**Sus scrofa GDPD5, Glycerophosphodiester phosphodiesterase domain containing 5 [A0A4X1UMM9]**

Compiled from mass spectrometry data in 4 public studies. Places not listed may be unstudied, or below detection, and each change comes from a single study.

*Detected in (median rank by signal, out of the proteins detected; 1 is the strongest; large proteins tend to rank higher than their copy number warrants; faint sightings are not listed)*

  pituitary gland | no. 1100 of 6400 (1 study)
  caudate nucleus | no. 2800 of 5100 (1 study)
  granulosa cells | no. 2700 of 4300 (1 study)
  anterior pituitary cells | no. 3400 of 6400 (1 study)